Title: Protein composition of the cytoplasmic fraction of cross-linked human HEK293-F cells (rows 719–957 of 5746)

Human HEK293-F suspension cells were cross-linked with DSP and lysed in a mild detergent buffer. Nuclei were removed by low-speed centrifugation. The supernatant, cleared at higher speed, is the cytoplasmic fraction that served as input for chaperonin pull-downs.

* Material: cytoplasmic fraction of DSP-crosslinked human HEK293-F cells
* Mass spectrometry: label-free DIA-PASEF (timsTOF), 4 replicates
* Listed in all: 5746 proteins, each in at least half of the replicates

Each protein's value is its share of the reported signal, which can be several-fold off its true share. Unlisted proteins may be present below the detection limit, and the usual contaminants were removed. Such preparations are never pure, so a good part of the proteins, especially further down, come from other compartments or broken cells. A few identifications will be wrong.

LARP1 (La-related protein 1): 0.023%, annotated in: cytoplasm and cytoplasmic granule; PPID (Peptidyl-prolyl cis-trans isomerase D): 0.023%, annotated in: cytoplasm and nucleus; HNRNPC (Heterogeneous nuclear ribonucleoprotein C): 0.023%; SULT1A1 (Sulfotransferase 1A1): 0.023%, annotated in: cytoplasm; BASP1 (Brain acid soluble protein 1): 0.023%, annotated in: cell membrane and cell projection; HNRNPM (Heterogeneous nuclear ribonucleoprotein M): 0.023%, annotated in: nucleus and nucleolus; HDGF (Hepatoma-derived growth factor): 0.023%, annotated in: nucleus and cytoplasm; COMT (Catechol O-methyltransferase): 0.023%, annotated in: cytoplasm and cell membrane; CZIB (CXXC motif containing zinc binding protein): 0.023%.
HDAC2 (Histone deacetylase 2): 0.023%, annotated in: nucleus and cytoplasm; RRM2 (Ribonucleoside-diphosphate reductase subunit M2): 0.023%, annotated in: cytoplasm and nucleus; RPL36A (Large ribosomal subunit protein eL42): 0.023%, annotated in: cytoplasm; MTHFD2 (Bifunctional methylenetetrahydrofolate dehydrogenase/cyclohydrolase, mitochondrial): 0.023%, annotated in: mitochondrion; DNAJC8 (DnaJ homolog subfamily C member 8): 0.022%, annotated in: nucleus; ERO1A (ERO1-like protein alpha): 0.022%, annotated in: endoplasmic reticulum and Golgi; IDH2 (Isocitrate dehydrogenase [NADP], mitochondrial): 0.022%, annotated in: mitochondrion; EFL1 (Elongation factor-like GTPase 1): 0.022%; RCN1 (Reticulocalbin-1): 0.022%, annotated in: endoplasmic reticulum.
EFTUD2 (116 kDa U5 small nuclear ribonucleoprotein component): 0.022%, annotated in: nucleus; GSS (Glutathione synthetase): 0.022%; PDCD5 (Programmed cell death protein 5): 0.022%; SNX6 (Sorting nexin-6): 0.022%, annotated in: early endosome and early endosome membrane; MSH2 (DNA mismatch repair protein Msh2): 0.022%, annotated in: nucleus and chromosome; IPO9 (Importin-9): 0.022%, annotated in: cytoplasm and nucleus; GRHPR (Glyoxylate reductase/hydroxypyruvate reductase): 0.022%; EIF4E (Eukaryotic translation initiation factor 4E): 0.022%, annotated in: cytoplasm and p-body; DNM2 (Dynamin-2): 0.022%, annotated in: cytoplasm and cytoskeleton.
CPVL (Probable serine carboxypeptidase CPVL): 0.022%; ARL3 (ADP-ribosylation factor-like protein 3): 0.022%, annotated in: Golgi and cytoplasm; NARS1 (Asparagine--tRNA ligase, cytoplasmic): 0.022%, annotated in: cytoplasm; IDH3A (Isocitrate dehydrogenase [NAD] subunit alpha, mitochondrial): 0.022%, annotated in: mitochondrion; NSUN2 (RNA cytosine C(5)-methyltransferase NSUN2): 0.022%, annotated in: nucleus and nucleolus; PAK2 (Serine/threonine-protein kinase PAK 2): 0.022%, annotated in: cytoplasm and nucleus; USP22 (Ubiquitin carboxyl-terminal hydrolase 22): 0.022%, annotated in: nucleus and cytoplasm; CASP3 (Caspase-3): 0.022%, annotated in: cytoplasm; OSTC (Oligosaccharyltransferase complex subunit OSTC): 0.022%, annotated in: endoplasmic reticulum and membrane.
CCNB1 (G2/mitotic-specific cyclin-B1): 0.022%, annotated in: cytoplasm and nucleus; ARL2 (ADP-ribosylation factor-like protein 2): 0.022%, annotated in: mitochondrion and cytoplasm; CHCHD2 (Coiled-coil-helix-coiled-coil-helix domain-containing protein 2): 0.022%, annotated in: nucleus and mitochondrion; FEN1 (Flap endonuclease 1): 0.022%, annotated in: nucleus and nucleolus; SRSF2 (Serine/arginine-rich splicing factor 2): 0.021%, annotated in: nucleus and nucleoplasm; PSMG1 (Proteasome assembly chaperone 1): 0.021%, annotated in: cytoplasm and endoplasmic reticulum; HSPBP1 (Hsp70-binding protein 1): 0.021%; CDK4 (Cyclin-dependent kinase 4): 0.021%, annotated in: cytoplasm and nucleus; ALDH1A3 (Retinaldehyde dehydrogenase 3): 0.021%, found in 3 of 4, annotated in: cytoplasm.
SCAMP3 (Secretory carrier-associated membrane protein 3): 0.021%, annotated in: membrane; HACD3 (Very-long-chain (3R)-3-hydroxyacyl-CoA dehydratase 3): 0.021%, annotated in: endoplasmic reticulum; VDAC1 (Non-selective voltage-gated ion channel VDAC1): 0.021%, annotated in: mitochondrion and cell membrane; COPS4 (COP9 signalosome complex subunit 4): 0.021%, annotated in: cytoplasm and nucleus; CARM1 (Histone-arginine methyltransferase CARM1): 0.021%, annotated in: nucleus and cytoplasm; EIF3M (Eukaryotic translation initiation factor 3 subunit M): 0.021%, annotated in: cytoplasm; AP2S1 (AP complex subunit sigma): 0.021%; BCAP31 (B-cell receptor-associated protein 31): 0.021%, annotated in: endoplasmic reticulum; PFKL (ATP-dependent 6-phosphofructokinase, liver type): 0.021%, annotated in: cytoplasm.
PAFAH1B1 (Platelet-activating factor acetylhydrolase IB subunit beta): 0.021%, annotated in: cytoplasm and cytoskeleton; PIN1 (Peptidyl-prolyl cis-trans isomerase NIMA-interacting 1): 0.021%, annotated in: nucleus and cytoplasm; AP2A1 (AP-2 complex subunit alpha-1): 0.021%, annotated in: cell membrane and membrane; CKAP4 (Cytoskeleton-associated protein 4): 0.021%, annotated in: endoplasmic reticulum and cell membrane; EIF3H (Eukaryotic translation initiation factor 3 subunit H): 0.021%, annotated in: cytoplasm; VPS26A (Vacuolar protein sorting-associated protein 26A): 0.021%, annotated in: cytoplasm and endosome membrane; ZC3HAV1 (Zinc finger CCCH-type containing, antiviral 1): 0.021%; NAMPT (Nicotinamide phosphoribosyltransferase): 0.021%, annotated in: nucleus and cytoplasm; TSN (Translin): 0.021%, annotated in: cytoplasm and nucleus.
PITPNB (Phosphatidylinositol transfer protein beta isoform): 0.021%, annotated in: Golgi and endoplasmic reticulum; HARS1 (Histidine--tRNA ligase, cytoplasmic): 0.021%, annotated in: cytoplasm; ARPC2 (Actin-related protein 2/3 complex subunit 2): 0.021%, annotated in: cytoplasm and cytoskeleton; RBM3 (RNA-binding protein 3): 0.021%, annotated in: nucleus and cytoplasm; PSMD13 (26S proteasome non-ATPase regulatory subunit 13): 0.021%; AIMP2 (Aminoacyl tRNA synthase complex-interacting multifunctional protein 2): 0.021%, annotated in: cytoplasm and cytosol; RAB1B (Ras-related protein Rab-1B): 0.02%, annotated in: cytoplasm and membrane; DYNC1LI1 (Cytoplasmic dynein 1 light intermediate chain 1): 0.02%, annotated in: cytoplasm and chromosome; UGGT2 (UDP-glucose:glycoprotein glucosyltransferase 2): 0.02%, annotated in: endoplasmic reticulum.
TACO1 (Translational activator of cytochrome c oxidase 1): 0.02%, annotated in: mitochondrion; SEC23A (Protein transport protein Sec23A): 0.02%, annotated in: cytoplasmic vesicle and copii-coated vesicle membrane; MCTS1 (Malignant T-cell-amplified sequence 1): 0.02%, annotated in: cytoplasm; GPHN (Gephyrin): 0.02%, annotated in: postsynaptic cell membrane and cell membrane; NIT2 (Omega-amidase NIT2): 0.02%, annotated in: cytoplasm; LRRC40 (Leucine-rich repeat-containing protein 40): 0.02%; PPIF (Peptidyl-prolyl cis-trans isomerase F, mitochondrial): 0.02%, annotated in: mitochondrion; UBQLN4 (Ubiquilin-4): 0.02%, annotated in: nucleus and cytoplasm; RO60 (RNA-binding protein RO60): 0.02%, annotated in: cytoplasm.
TLN1 (Talin-1): 0.02%, annotated in: cell projection and ruffle membrane; DYNLT1 (Dynein light chain Tctex-type 1): 0.02%, annotated in: Golgi and cytoplasm; MTMR9 (Myotubularin-related protein 9): 0.02%, annotated in: cytoplasm and cell projection; PPP1CC (Serine/threonine-protein phosphatase PP1-gamma catalytic subunit): 0.02%, annotated in: cytoplasm and nucleus; CSTF2 (Cleavage stimulation factor subunit 2): 0.02%, annotated in: nucleus; AP3B1 (AP-3 complex subunit beta-1): 0.02%, annotated in: cytoplasmic vesicle and clathrin-coated vesicle membrane; COPS6 (COP9 signalosome complex subunit 6): 0.02%, annotated in: nucleus and cytoplasm; USP9X (Ubiquitin carboxyl-terminal hydrolase 9X): 0.02%, annotated in: cytoplasm and cytosol; GALK1 (Galactokinase): 0.02%.
PLIN3 (Perilipin-3): 0.02%, annotated in: lipid droplet and endosome membrane; DIS3 (Exosome complex exonuclease RRP44): 0.02%, annotated in: cytoplasm and nucleus; SARNP (SAP domain-containing ribonucleoprotein): 0.02%, annotated in: nucleus; ALDH5A1 (Succinate-semialdehyde dehydrogenase, mitochondrial): 0.02%, annotated in: mitochondrion; COX4I1 (Cytochrome c oxidase subunit 4 isoform 1, mitochondrial): 0.02%, annotated in: mitochondrion; RFC5 (Replication factor C subunit 5): 0.02%, annotated in: nucleus; STUB1 (E3 ubiquitin-protein ligase CHIP): 0.02%, annotated in: cytoplasm and nucleus; ATP6V1A (V-type proton ATPase catalytic subunit A): 0.019%, annotated in: cytoplasm and cytosol; CPNE1 (Copine-1): 0.019%, annotated in: nucleus and cytoplasm.
GNAI3 (Guanine nucleotide-binding protein G(i) subunit alpha-3): 0.019%, annotated in: cytoplasm and cell membrane; RAB4A (Ras-related protein Rab-4A): 0.019%, annotated in: membrane and cytoplasm; PUF60 (Poly(U)-binding-splicing factor PUF60): 0.019%; SEC61B (Protein transport protein Sec61 subunit beta): 0.019%, annotated in: endoplasmic reticulum; PYCR2 (Pyrroline-5-carboxylate reductase 2): 0.019%, annotated in: cytoplasm and mitochondrion; POLD1 (DNA polymerase delta catalytic subunit): 0.019%, annotated in: nucleus; CSTB (Cystatin-B): 0.019%, annotated in: cytoplasm and nucleus; PPT1 (Palmitoyl-protein thioesterase 1): 0.019%, annotated in: lysosome and secreted; PAK4 (Serine/threonine-protein kinase PAK 4): 0.019%, annotated in: cytoplasm.
TMX1 (Thioredoxin-related transmembrane protein 1): 0.019%, annotated in: endoplasmic reticulum and mitochondrion; SORD (Sorbitol dehydrogenase): 0.019%, annotated in: mitochondrion and cell projection; ABCF1 (ATP-binding cassette sub-family F member 1): 0.019%, annotated in: cytoplasm and nucleus; CAPZA2 (F-actin-capping protein subunit alpha-2): 0.019%; ACADSB (Short/branched chain specific acyl-CoA dehydrogenase, mitochondrial): 0.019%, annotated in: mitochondrion; ISYNA1 (Inositol-3-phosphate synthase 1): 0.019%, annotated in: cytoplasm; RBBP4 (Histone-binding protein RBBP4): 0.019%, annotated in: nucleus and chromosome; PGLS (6-phosphogluconolactonase): 0.019%, annotated in: cytoplasm; YTHDF2 (YTH domain-containing family protein 2): 0.019%, annotated in: cytoplasm and cytosol.
WARS1 (Tryptophan--tRNA ligase, cytoplasmic): 0.019%, annotated in: cytoplasm; SNRPF (Small nuclear ribonucleoprotein F): 0.019%, annotated in: cytoplasm and cytosol; PSME1 (Proteasome activator complex subunit 1): 0.019%; GTF2H2 (General transcription factor IIH subunit 2): 0.019%, annotated in: nucleus; COPG1 (Coatomer subunit gamma-1): 0.019%, annotated in: cytoplasm and Golgi; KPNA1 (Importin subunit alpha-5): 0.019%, annotated in: cytoplasm and nucleus; PSME2 (Proteasome activator complex subunit 2): 0.019%; TARDBP (TAR DNA-binding protein 43): 0.019%, annotated in: nucleus and cytoplasm; OXSR1 (Serine/threonine-protein kinase OSR1): 0.019%, annotated in: cytoplasm.
CHMP5 (Charged multivesicular body protein 5): 0.019%, annotated in: cytoplasm and cytosol; LAMP1 (Lysosome-associated membrane glycoprotein 1): 0.019%, annotated in: lysosome and endosome membrane; EIF2S2 (Eukaryotic translation initiation factor 2 subunit 2): 0.018%, annotated in: cytoplasm and cytosol; CYFIP2 (Cytoplasmic FMR1-interacting protein): 0.018%; XPNPEP1 (Xaa-Pro aminopeptidase 1): 0.018%, annotated in: cytoplasm and cytosol; HMBS (Porphobilinogen deaminase): 0.018%, annotated in: cytoplasm and cytosol; FKBP2 (Peptidyl-prolyl cis-trans isomerase FKBP2): 0.018%, annotated in: endoplasmic reticulum; NAA10 (N-alpha-acetyltransferase 10): 0.018%, annotated in: cytoplasm and nucleus; COPS8 (COP9 signalosome complex subunit 8): 0.018%, annotated in: cytoplasm and nucleus.
LAMP2 (Lysosome-associated membrane glycoprotein 2): 0.018%, annotated in: lysosome and endosome membrane; SPTLC1 (Serine palmitoyltransferase 1): 0.018%, annotated in: endoplasmic reticulum; PBDC1 (Protein PBDC1): 0.018%; RDX (Radixin): 0.018%, annotated in: cell membrane and cytoplasm; CIAPIN1 (Anamorsin): 0.018%, annotated in: cytoplasm and nucleus; PDHA1 (Pyruvate dehydrogenase E1 component subunit alpha, somatic form, mitochondrial): 0.018%, annotated in: mitochondrion; PPA2 (Inorganic pyrophosphatase 2, mitochondrial): 0.018%, annotated in: mitochondrion; SEC22B (Vesicle-trafficking protein SEC22b): 0.018%, annotated in: endoplasmic reticulum and Golgi; PDHB (Pyruvate dehydrogenase E1 component subunit beta, mitochondrial): 0.018%, annotated in: mitochondrion.
NAE1 (NEDD8-activating enzyme E1 regulatory subunit): 0.018%, annotated in: cell membrane; UGP2 (UTP--glucose-1-phosphate uridylyltransferase): 0.018%; GLRX3 (Glutaredoxin-3): 0.018%, annotated in: cytoplasm and cytosol; MPST (3-mercaptopyruvate sulfurtransferase): 0.018%, annotated in: cytoplasm and mitochondrion; SUPT16H (FACT complex subunit SPT16): 0.018%, annotated in: nucleus and chromosome; HSPA2 (Heat shock-related 70 kDa protein 2): 0.018%, annotated in: cytoplasm and cytoskeleton; EBP (3-beta-hydroxysteroid-Delta(8),Delta(7)-isomerase): 0.018%, annotated in: endoplasmic reticulum and nucleus; SOD2 (Superoxide dismutase [Mn], mitochondrial): 0.018%, annotated in: mitochondrion; VDAC2 (Non-selective voltage-gated ion channel VDAC2): 0.018%, annotated in: mitochondrion and membrane.
MAGED2 (Melanoma-associated antigen D2): 0.018%; ARPC5 (Actin-related protein 2/3 complex subunit 5): 0.018%, annotated in: cytoplasm and cytoskeleton; PAPSS2 (Bifunctional 3'-phosphoadenosine 5'-phosphosulfate synthase 2): 0.018%; U2AF2 (Splicing factor U2AF 65 kDa subunit): 0.018%, annotated in: nucleus; EML4 (Echinoderm microtubule-associated protein-like 4): 0.018%, annotated in: cytoplasm and cytoskeleton; GCLM (Glutamate--cysteine ligase regulatory subunit): 0.018%; AK1 (Adenylate kinase isoenzyme 1): 0.018%, annotated in: cytoplasm; RETSAT (All-trans-retinol 13,14-reductase): 0.018%, annotated in: endoplasmic reticulum; ATP1A1 (Sodium/potassium-transporting ATPase subunit alpha-1): 0.018%, annotated in: cell membrane and basolateral cell membrane.
HMGN2 (Non-histone chromosomal protein HMG-17): 0.018%, annotated in: nucleus and cytoplasm; NCAPG (Condensin complex subunit 3): 0.018%, annotated in: nucleus and cytoplasm; SYAP1 (Synapse-associated protein 1): 0.018%, annotated in: cytoplasm and perinuclear region; FKBP9 (Peptidyl-prolyl cis-trans isomerase FKBP9): 0.018%, annotated in: endoplasmic reticulum; RAB6A (Ras-related protein Rab-6A): 0.017%, annotated in: Golgi and cytoplasmic vesicle; RBM39 (RNA-binding protein 39): 0.017%, annotated in: nucleus; USO1 (General vesicular transport factor p115): 0.017%, annotated in: cytoplasm and cytosol; DENR (Density-regulated protein): 0.017%, annotated in: cytoplasm; KRT8 (Keratin, type II cytoskeletal 8): 0.017%, annotated in: cytoplasm and nucleus.
P4HA2 (Prolyl 4-hydroxylase subunit alpha-2): 0.017%, annotated in: endoplasmic reticulum; H1-10 (Histone H1.10): 0.017%, annotated in: nucleus and chromosome; NSDHL (Sterol-4-alpha-carboxylate 3-dehydrogenase, decarboxylating): 0.017%, annotated in: endoplasmic reticulum and lipid droplet; ZPR1 (Zinc finger protein ZPR1): 0.017%, annotated in: nucleus and nucleolus; SAR1B (Small COPII coat GTPase SAR1B): 0.017%, annotated in: endoplasmic reticulum and Golgi; SMC4 (Structural maintenance of chromosomes protein 4): 0.017%, annotated in: nucleus and cytoplasm; HSDL2 (Hydroxysteroid dehydrogenase-like protein 2): 0.017%, annotated in: peroxisome and mitochondrion; DYNC1I2 (Cytoplasmic dynein 1 intermediate chain 2): 0.017%, annotated in: cytoplasm and cytoskeleton; GPS1 (COP9 signalosome complex subunit 1): 0.017%, annotated in: cytoplasm and nucleus.
HPF1 (Histone PARylation factor 1): 0.017%, annotated in: chromosome and nucleus; NT5DC2 (5'-nucleotidase domain-containing protein 2): 0.017%, annotated in: cytoplasm; PCNP (PEST proteolytic signal-containing nuclear protein): 0.017%, annotated in: nucleus; IGF2BP2 (Insulin-like growth factor 2 mRNA-binding protein 2): 0.017%, annotated in: nucleus and cytoplasm; RFC2 (Replication factor C subunit 2): 0.017%, annotated in: nucleus; EIF3K (Eukaryotic translation initiation factor 3 subunit K): 0.017%, annotated in: nucleus and cytoplasm; LSM12 (Protein LSM12): 0.017%, annotated in: cytoplasm; UMPS (Uridine 5'-monophosphate synthase): 0.017%; AK4 (Adenylate kinase 4, mitochondrial): 0.017%, annotated in: mitochondrion.
NTMT1 (N-terminal Xaa-Pro-Lys N-methyltransferase 1): 0.017%, annotated in: nucleus; CORO1B (Coronin-1B): 0.017%, annotated in: cytoplasm and cytoskeleton; UBQLN2 (Ubiquilin-2): 0.017%, annotated in: cytoplasm and nucleus; RFC4 (Replication factor C subunit 4): 0.017%, annotated in: nucleus; CHORDC1 (Cysteine and histidine-rich domain-containing protein 1): 0.017%; TIPRL (TIP41-like protein): 0.017%, annotated in: cytoplasm; DTYMK (Thymidylate kinase): 0.017%; SSR4 (Translocon-associated protein subunit delta): 0.017%, annotated in: endoplasmic reticulum; UFM1 (Ubiquitin-fold modifier 1): 0.017%, annotated in: nucleus and cytoplasm.
ABCF2 (ATP-binding cassette sub-family F member 2): 0.017%; ME2 (NAD-dependent malic enzyme, mitochondrial): 0.017%, annotated in: mitochondrion; CUL3 (Cullin-3): 0.017%, annotated in: nucleus and Golgi; DBN1 (Drebrin): 0.017%, annotated in: cytoplasm and cell projection; LMAN2 (Vesicular integral-membrane protein VIP36): 0.017%, annotated in: endoplasmic reticulum and Golgi; CTPS2 (CTP synthase 2): 0.017%; TTC4 (Tetratricopeptide repeat protein 4): 0.017%, annotated in: nucleus and nucleoplasm; SCRN1 (Secernin-1): 0.017%, annotated in: cytoplasm; PGM2 (Phosphopentomutase): 0.017%, annotated in: cytoplasm and cytosol.
PGP (Glycerol-3-phosphate phosphatase): 0.017%; EIF4G2 (Eukaryotic translation initiation factor 4 gamma 2): 0.017%; SNRNP200 (U5 small nuclear ribonucleoprotein 200 kDa helicase): 0.017%, annotated in: nucleus; BZW1 (eIF5-mimic protein 2): 0.017%; GPX4 (Phospholipid hydroperoxide glutathione peroxidase GPX4): 0.017%, annotated in: mitochondrion and cytoplasm; KHDRBS1 (KH domain-containing, RNA-binding, signal transduction-associated protein 1): 0.017%, annotated in: nucleus and cytoplasm; POLE3 (DNA polymerase epsilon subunit 3): 0.016%, annotated in: nucleus; LACTB2 (Endoribonuclease LACTB2): 0.016%, annotated in: mitochondrion; BTF3L4 (Transcription factor BTF3 homolog 4): 0.016%.
ALDH2 (Aldehyde dehydrogenase, mitochondrial): 0.016%, annotated in: mitochondrion; SH3GL1 (Endophilin-A2): 0.016%, annotated in: cytoplasm and early endosome membrane; BPNT1 (3'(2'),5'-bisphosphate nucleotidase 1): 0.016%; ADK (Adenosine kinase): 0.016%, annotated in: nucleus and cytoplasm; HNRNPL (Heterogeneous nuclear ribonucleoprotein L): 0.016%; SPAG9 (C-Jun-amino-terminal kinase-interacting protein 4): 0.016%, annotated in: cytoplasm and perinuclear region; LSM8 (U6 snRNA-associated Sm-like protein LSm8): 0.016%, annotated in: nucleus; ATPAF2 (ATP synthase mitochondrial F1 complex assembly factor 2): 0.016%, annotated in: mitochondrion; GLUD1 (Glutamate dehydrogenase 1, mitochondrial): 0.016%, annotated in: mitochondrion and endoplasmic reticulum.
SFXN1 (Sideroflexin-1): 0.016%, annotated in: mitochondrion; SSR1 (Translocon-associated protein subunit alpha): 0.016%, annotated in: endoplasmic reticulum; PHPT1 (14 kDa phosphohistidine phosphatase): 0.016%, annotated in: cytoplasm; SLIRP (SRA stem-loop-interacting RNA-binding protein, mitochondrial): 0.016%, annotated in: mitochondrion and nucleus; KPNA4 (Importin subunit alpha-3): 0.016%, annotated in: cytoplasm and nucleus; PLEC (Plectin): 0.016%; IPO8 (Importin-8): 0.016%, annotated in: cytoplasm and nucleus; UCK2 (Uridine-cytidine kinase 2): 0.016%; PPP4C (Serine/threonine-protein phosphatase 4 catalytic subunit): 0.016%, annotated in: cytoplasm and nucleus.
TWF1 (Twinfilin-1): 0.016%, annotated in: cytoplasm and cytoskeleton; NT5DC1 (5'-nucleotidase domain-containing protein 1): 0.016%; GEMIN5 (Gem-associated protein 5): 0.016%, annotated in: nucleus and nucleoplasm; G3BP2 (Ras GTPase-activating protein-binding protein 2): 0.016%, annotated in: cytoplasm and stress granule; TOMM34 (Mitochondrial import receptor subunit TOM34): 0.016%, annotated in: cytoplasm and mitochondrion.